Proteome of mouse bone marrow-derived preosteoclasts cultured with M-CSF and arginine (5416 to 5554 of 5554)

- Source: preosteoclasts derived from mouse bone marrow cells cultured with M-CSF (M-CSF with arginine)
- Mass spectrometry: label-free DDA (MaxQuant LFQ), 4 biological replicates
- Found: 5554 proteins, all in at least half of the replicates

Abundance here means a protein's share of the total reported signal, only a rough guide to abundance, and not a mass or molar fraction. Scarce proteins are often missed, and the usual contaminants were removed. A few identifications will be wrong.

5416. Ddx20 – Probable ATP-dependent RNA helicase DDX20	1.8 ppm, seen in 2 of 4
5417. Znf385a – Zinc finger protein 385A	1.8 ppm, seen in 2 of 4
5418. Hook2 – Protein Hook homolog 2	1.8 ppm, seen in 2 of 4
5419. Crip2 – Cysteine-rich protein 2	1.8 ppm, seen in 2 of 4
5420. Traf7 – E3 ubiquitin-protein ligase TRAF7	1.8 ppm, seen in 2 of 4
5421. Spata16 – Spermatogenesis-associated protein 16	1.8 ppm, seen in 2 of 4
5422. Maco1 – Macoilin	1.8 ppm, seen in 3 of 4
5423. Nlrp10 – NACHT, LRR and PYD domains-containing protein 10	1.8 ppm, seen in 3 of 4
5424. Nfkbia – NF-kappa-B inhibitor alpha	1.8 ppm, seen in 2 of 4
5425. Spata13/Arhgef9 – Spermatogenesis-associated protein 13	1.8 ppm, seen in 3 of 4
5426. Ankrd52 – Serine/threonine-protein phosphatase 6 regulatory ankyrin repeat subunit C	1.7 ppm, seen in 2 of 4
5427. Msi2 – RNA-binding protein Musashi homolog 2	1.7 ppm, seen in 2 of 4
5428. Dag1 – Dystroglycan 1	1.7 ppm, seen in 2 of 4
5429. Arl14ep – ARL14 effector protein	1.7 ppm, seen in 2 of 4
5430. Tyms – Thymidylate synthase	1.7 ppm, seen in 2 of 4
5431. Q91WE4 – UPF0729 protein C18orf32 homolog	1.7 ppm, seen in 3 of 4
5432. Map4k2 – Mitogen-activated protein kinase kinase kinase kinase 2	1.7 ppm, seen in 2 of 4
5433. Clcn6 – H(+)/Cl(-) exchange transporter 6	1.7 ppm, seen in 3 of 4
5434. Cnep1r1 – Nuclear envelope phosphatase-regulatory subunit 1	1.7 ppm, seen in 2 of 4
5435. H2-DMb1 – Class II histocompatibility antigen, M beta 1 chain	1.7 ppm, seen in 2 of 4
5436. Cd5l – CD5 antigen-like	1.7 ppm, seen in 3 of 4
5437. Iap – IgE-binding protein	1.7 ppm, seen in 2 of 4
5438. Irf2bpl – Probable E3 ubiquitin-protein ligase IRF2BPL	1.7 ppm, seen in 2 of 4
5439. Inip – SOSS complex subunit C	1.7 ppm, seen in 2 of 4
5440. Mppe1 – Metallophosphoesterase 1	1.7 ppm, seen in 2 of 4
5441. Kyat1 – Kynurenine--oxoglutarate transaminase 1	1.6 ppm, seen in 2 of 4
5442. Qpctl – Glutaminyl-peptide cyclotransferase-like protein	1.6 ppm, seen in 2 of 4
5443. Gna15 – Guanine nucleotide-binding protein subunit alpha-15	1.6 ppm, seen in 2 of 4
5444. Hint3 – Adenosine 5'-monophosphoramidase HINT3	1.6 ppm, seen in 2 of 4
5445. Tmem181a – Transmembrane protein 181A	1.6 ppm, seen in 2 of 4
5446. Fgfr1op2 – FGFR1 oncogene partner 2 homolog	1.6 ppm, seen in 2 of 4
5447. Naa11 – N-alpha-acetyltransferase 11	1.6 ppm, seen in 2 of 4
5448. Cpeb4 – Cytoplasmic polyadenylation element-binding protein 4	1.6 ppm, seen in 2 of 4
5449. Ednrb – Endothelin receptor type B	1.6 ppm, seen in 2 of 4
5450. Akap8l – A-kinase anchor protein 8-like	1.6 ppm, seen in 2 of 4
5451. Katnb1 – Katanin p80 WD40 repeat-containing subunit B1	1.6 ppm, seen in 2 of 4
5452. Atg4c – Cysteine protease ATG4C	1.6 ppm, seen in 2 of 4
5453. Ing3 – Inhibitor of growth protein 3	1.6 ppm, seen in 2 of 4
5454. Akt3 – RAC-gamma serine/threonine-protein kinase	1.5 ppm, seen in 2 of 4
5455. Lipt2 – Octanoyl-[acyl-carrier-protein]:protein N-octanoyltransferase LIPT2, mitochondrial	1.5 ppm, seen in 2 of 4
5456. Slc39a11 – Zinc transporter ZIP11	1.5 ppm, seen in 2 of 4
5457. Kxd1 – KxDL motif-containing protein 1	1.5 ppm, seen in 2 of 4
5458. Ccnl2 – Cyclin-L2	1.5 ppm, seen in 2 of 4
5459. Q6PIU9 – Uncharacterized protein FLJ45252 homolog	1.5 ppm, seen in 2 of 4
5460. Steep1 – STING ER exit protein	1.5 ppm, seen in 2 of 4
5461. Zc3h7b – Zinc finger CCCH type containing 7B	1.5 ppm, seen in 2 of 4
5462. Ppp2r5b – Serine/threonine-protein phosphatase 2A 56 kDa regulatory subunit beta isoform	1.5 ppm, seen in 2 of 4
5463. Fbp1 – Fructose-1,6-bisphosphatase 1	1.5 ppm, seen in 2 of 4
5464. Dgkg – Diacylglycerol kinase gamma	1.5 ppm, seen in 2 of 4
5465. Zbtb2 – Zinc finger and BTB domain containing 2	1.5 ppm, seen in 2 of 4
5466. Timm21 – Mitochondrial import inner membrane translocase subunit Tim21	1.5 ppm, seen in 2 of 4
5467. Sh3bp5 – SH3 domain-binding protein 5	1.5 ppm, seen in 2 of 4
5468. Zfc3h1 – Zinc finger, C3H1-type containing	1.5 ppm, seen in 2 of 4
5469. Kat5 – Histone acetyltransferase KAT5	1.5 ppm, seen in 2 of 4
5470. Prrc2a – Protein PRRC2A	1.5 ppm, seen in 2 of 4
5471. Eif2ak3 – Eukaryotic translation initiation factor 2-alpha kinase 3	1.4 ppm, seen in 3 of 4
5472. Kbtbd4 – Kelch repeat and BTB domain-containing protein 4	1.4 ppm, seen in 2 of 4
5473. Med10 – Mediator of RNA polymerase II transcription subunit 10	1.4 ppm, seen in 2 of 4
5474. Obscn – Obscurin	1.4 ppm, seen in 2 of 4
5475. Synj2 – Synaptojanin-2	1.4 ppm, seen in 2 of 4
5476. Ralgps2 – Ras-specific guanine nucleotide-releasing factor RalGPS2	1.4 ppm, seen in 2 of 4
5477. Phf10 – PHD finger protein 10	1.4 ppm, seen in 2 of 4
5478. Col2a1 – Collagen alpha-1(II) chain	1.4 ppm, seen in 2 of 4
5479. Cirbp – Cold-inducible RNA-binding protein	1.4 ppm, seen in 2 of 4
5480. Rabgap1l – Rab GTPase-activating protein 1-like	1.4 ppm, seen in 3 of 4
5481. Pvr – Poliovirus receptor	1.4 ppm, seen in 2 of 4
5482. Tpk1 – Thiamine pyrophosphokinase 1	1.4 ppm, seen in 2 of 4
5483. Tdrd3 – Tudor domain-containing protein 3	1.3 ppm, seen in 2 of 4
5484. Rsbn1l – Round spermatid basic protein 1-like	1.3 ppm, seen in 2 of 4
5485. Map2k5 – Dual specificity mitogen-activated protein kinase kinase 5	1.3 ppm, seen in 2 of 4
5486. Erc1 – ELKS/Rab6-interacting/CAST family member 1	1.3 ppm, seen in 2 of 4
5487. Elac1 – Zinc phosphodiesterase ELAC protein 1	1.3 ppm, seen in 2 of 4
5488. Fbxw17 – F-box and WD-40 domain protein 17	1.3 ppm, seen in 2 of 4
5489. Fads2 – Acyl-CoA 6-desaturase	1.3 ppm, seen in 2 of 4
5490. Gch1 – GTP cyclohydrolase 1	1.3 ppm, seen in 2 of 4
5491. Ctla2a – Protein CTLA-2-alpha	1.3 ppm, seen in 3 of 4
5492. Mon1a – Vacuolar fusion protein MON1 homolog A	1.3 ppm, seen in 2 of 4
5493. Smndc1 – Survival of motor neuron-related-splicing factor 30	1.3 ppm, seen in 2 of 4
5494. Fanci – Fanconi anemia group I protein homolog	1.3 ppm, seen in 2 of 4
5495. Ebpl – Emopamil-binding protein-like	1.3 ppm, seen in 2 of 4
5496. Ncoa4 – Nuclear receptor coactivator 4	1.3 ppm, seen in 2 of 4
5497. Prkx – cAMP-dependent protein kinase catalytic subunit PRKX	1.3 ppm, seen in 2 of 4
5498. Mbd1 – Methyl-CpG-binding domain protein 1	1.3 ppm, seen in 2 of 4
5499. Tefm – Transcription elongation factor, mitochondrial	1.3 ppm, seen in 2 of 4
5500. Cox7b – Cytochrome c oxidase subunit 7B, mitochondrial	1.3 ppm, seen in 2 of 4
5501. Tlr6 – Toll-like receptor 6	1.2 ppm, seen in 2 of 4
5502. Wiz – Protein Wiz	1.2 ppm, seen in 2 of 4
5503. Ddx52 – Probable ATP-dependent RNA helicase DDX52	1.2 ppm, seen in 2 of 4
5504. Prmt9 – Protein arginine N-methyltransferase 9	1.2 ppm, seen in 2 of 4
5505. Trem2 – Triggering receptor expressed on myeloid cells 2	1.2 ppm, seen in 2 of 4
5506. Rbl1 – Retinoblastoma-like protein 1	1.2 ppm, seen in 2 of 4
5507. Luzp1 – Leucine zipper protein 1	1.2 ppm, seen in 2 of 4
5508. Tor2a – Torsin-2A	1.2 ppm, seen in 2 of 4
5509. Tbc1d10c – Carabin	1.2 ppm, seen in 2 of 4
5510. Actc1/Acta2/Actg2 – Actin, alpha cardiac muscle 1	1.2 ppm, seen in 2 of 4
5511. Vezf1 – Vascular endothelial zinc finger 1	1.2 ppm, seen in 2 of 4
5512. Mrpl34 – Large ribosomal subunit protein bL34m	1.2 ppm, seen in 2 of 4
5513. Rap1gap2 – Rap1 GTPase-activating protein 2	1.2 ppm, seen in 2 of 4
5514. P2ry6 – P2Y purinoceptor 6	1.2 ppm, seen in 2 of 4
5515. Rrad – GTP-binding protein RAD	1.2 ppm, seen in 2 of 4
5516. Nxt2/Nxt1 – NTF2-related export protein 2	1.1 ppm, seen in 2 of 4
5517. Eif4ebp1 – Eukaryotic translation initiation factor 4E-binding protein 1	1.1 ppm, seen in 2 of 4
5518. Fez2 – Fasciculation and elongation protein zeta-2	1.1 ppm, seen in 2 of 4
5519. Gtf2h1 – General transcription factor IIH subunit 1	1.1 ppm, seen in 2 of 4
5520. Cep120 – Centrosomal protein of 120 kDa	1.1 ppm, seen in 2 of 4
5521. Cnnm4 – Metal transporter CNNM4	1.1 ppm, seen in 2 of 4
5522. Cep131 – Centrosomal protein of 131 kDa	1.1 ppm, seen in 2 of 4
5523. Zfp825 – Zinc finger protein 825	1.1 ppm, seen in 2 of 4
5524. Fkbp9 – Peptidyl-prolyl cis-trans isomerase FKBP9	1.1 ppm, seen in 2 of 4
5525. Cep250 – Centrosome-associated protein CEP250	1.1 ppm, seen in 2 of 4
5526. Card11 – Caspase recruitment domain-containing protein 11	1.1 ppm, seen in 2 of 4
5527. Atp11a – Phospholipid-transporting ATPase IH	1 ppm, seen in 2 of 4
5528. Nsmaf – Protein FAN	1 ppm, seen in 2 of 4
5529. Ankrd11 – Ankyrin repeat domain-containing protein 11	1 ppm, seen in 2 of 4
5530. Kif15 – Kinesin-like protein KIF15	0.99 ppm, seen in 2 of 4
5531. Nsd2 – Histone-lysine N-methyltransferase NSD2	0.98 ppm, seen in 2 of 4
5532. Ptcd1 – Pentatricopeptide repeat-containing protein 1, mitochondrial	0.98 ppm, seen in 2 of 4
5533. Smdt1 – Essential MCU regulator, mitochondrial	0.98 ppm, seen in 2 of 4
5534. Rdh10 – Retinol dehydrogenase 10	0.95 ppm, seen in 2 of 4
5535. Kdm4a – Lysine-specific demethylase 4A	0.94 ppm, seen in 2 of 4
5536. Lrrc14 – Leucine-rich repeat-containing protein 14	0.93 ppm, seen in 2 of 4
5537. Slc25a40 – Mitochondrial glutathione transporter SLC25A40	0.91 ppm, seen in 2 of 4
5538. Chtf8 – Chromosome transmission fidelity protein 8 homolog	0.91 ppm, seen in 2 of 4
5539. Stk38l – Serine/threonine-protein kinase 38-like	0.89 ppm, seen in 2 of 4
5540. Zer1 – Protein zer-1 homolog	0.86 ppm, seen in 2 of 4
5541. Emc10 – ER membrane protein complex subunit 10	0.85 ppm, seen in 2 of 4
5542. Cgrrf1 – Cell growth regulator with RING finger domain protein 1	0.85 ppm, seen in 2 of 4
5543. Ndst1 – Bifunctional heparan sulfate N-deacetylase/N-sulfotransferase 1	0.82 ppm, seen in 2 of 4
5544. Ecd – Protein ecdysoneless homolog	0.8 ppm, seen in 2 of 4
5545. Itpkb – Kinase	0.78 ppm, seen in 2 of 4
5546. Cul9/Cul7 – Cullin-9	0.76 ppm, seen in 2 of 4
5547. Dcaf1 – DDB1- and CUL4-associated factor 1	0.72 ppm, seen in 2 of 4
5548. Hacd2 – Very-long-chain (3R)-3-hydroxyacyl-CoA dehydratase 2	0.71 ppm, seen in 2 of 4
5549. B3galt4 – Beta-1,3-galactosyltransferase 4	0.7 ppm, seen in 2 of 4
5550. Dda1 – DET1- and DDB1-associated protein 1	0.67 ppm, seen in 2 of 4
5551. Kat6a – Histone acetyltransferase KAT6A	0.54 ppm, seen in 2 of 4
5552. Abcg3 – ATP-binding cassette sub-family G member 3	0.49 ppm, seen in 2 of 4
5553. Adck2 – Uncharacterized aarF domain-containing protein kinase 2	0.4 ppm, seen in 2 of 4
5554. Zfp84 – Zinc finger protein 84	0.4 ppm, seen in 2 of 4